Title: Protein content of DMSO-treated human THP-1 monocytic leukaemia cells (rows 1–225 of 5866)

THP-1 is a human acute monocytic leukaemia cell line widely used as a model of acute myeloid leukaemia. These cells were cultured with DMSO, the vehicle used in an inhibitor study, then lysed in urea and analysed as a whole-cell total proteome by TMT-labelled mass spectrometry.

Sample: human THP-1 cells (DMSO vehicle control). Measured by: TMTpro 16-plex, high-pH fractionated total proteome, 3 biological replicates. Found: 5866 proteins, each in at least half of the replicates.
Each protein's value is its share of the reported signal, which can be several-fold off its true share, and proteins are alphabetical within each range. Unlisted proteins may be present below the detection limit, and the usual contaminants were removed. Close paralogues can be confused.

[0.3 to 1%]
  ACTB
  AHNAK
  CAP1
  EEF1A1
  ENO1
  HSP90AB1
  HSPA8
  HSPD1
  MYH9
  PRKDC

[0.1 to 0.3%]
  AARS1
  ACLY
  ACTN1
  ACTN4
  ALDOA
  ANXA5
  ANXA6
  ATP5F1A
  ATP5F1B
  CALR
  CANX
  CCT2
  CCT3
  CCT5
  CCT6A
  CCT7
  CCT8
  CFL1
  CHD4
  CKAP5
  CLIC1
  CLTC
  COPA
  COPB1
  CSE1L
  DDB1
  DDX17
  DDX21
  DHX9
  DYNC1H1
  EEF1G
  EEF2
  EIF3A
  EIF4A1
  EIF4G1
  EPRS1
  EZR
  FASN
  FLNB
  GAPDH
  GCN1
  GLO1
  GMPS
  GPI
  HADHA
  HDLBP
  HNRNPC
  HNRNPK
  HNRNPM
  HNRNPU
  HSP90AA1
  HSP90B1
  HSPA4
  HSPA5
  HSPA9
  HSPH1
  HYOU1
  ILF3
  IQGAP1
  LCP1
  LDHA
  LMNA
  LMNB1
  LRPPRC
  MCM2
  MCM3
  MCM4
  MCM6
  MDH2
  MDN1
  MKI67
  MSN
  MTHFD1
  MTREX
  NASP
  NCAPD2
  NCL
  NPM1
  P4HB
  PABPC4
  PARP1
  PDCD6IP
  PDIA4
  PFN1
  PGK1
  PKM
  PLEC
  PPIA
  PRPF8
  RANBP2
  RPS3
  SF3B2
  SMC1A
  SMC2
  SMC3
  SNRNP200
  SPTAN1
  SSB
  STIP1
  SUPT16H
  SYNCRIP
  TALDO1
  TCP1
  TLN1
  TOP2A
  TOP2B
  TPM3
  TPR
  TRIM28
  TUBA1C
  TUBB4B
  UBA1
  VCP
  VIM
  XPO1
  XRCC5
  XRCC6
  YARS1

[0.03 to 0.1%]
  ACADVL
  AHCY
  AK2
  AP2B1
  ATIC
  ATP2A2
  CA2
  CAND1
  CAT
  CCAR2
  CCT4
  CORO1A
  CSDE1
  CTPS1
  DDX3X
  DIAPH1
  DNM2
  DNMT1
  EEA1
  EFTUD2
  EIF4G2
  EIF5B
  EPB41L2
  GANAB
  GARS1
  GART
  GDI2
  GSN
  GTF2I
  H2BC12
  HNRNPA2B1
  HUWE1
  IARS1
  IDH2
  IGF2R
  IMMT
  IMPDH2
  KHSRP
  KIF5B
  KPNB1
  LAP3
  LARS1
  LDHB
  LETM1
  MACF1
  MAP4
  MATR3
  MCM5
  MCM7
  MSH6
  MTDH
  NAA15
  NNT
  NUMA1
  NUP93
  OLA1
  PA2G4
  PCNA
  PDIA3
  PDIA6
  PLIN3
  PRDX1
  PRDX6
  PRRC2C
  PSMD1
  PSMD2
  PTBP1
  PYGL
  RIF1
  RPL3
  RPLP0
  RPS4X
  RRBP1
  RRM1
  SAFB
  SAMHD1
  SERBP1
  SF3A1
  SFPQ
  SMARCA5
  SMC4
  TARS1
  TCOF1
  TKT
  TOP1
  TPI1
  TPP2
  UBR4
  USP7
  VARS1
  VCL
  VDAC1
  WDR1
  YWHAE
  YWHAG
  YWHAZ
  ZMPSTE24

The most abundant proteins are the usual workhorses of a proliferating cell: cytoskeletal proteins (actin, MYH9, plectin, talin), chaperones (HSPA8, HSP90AB1, HSPD1), translation factors and glycolytic enzymes. Haematopoietic proteins such as plastin-2 (LCP1) and the proliferation marker Ki-67 also rank high, which fits a dividing leukaemic line.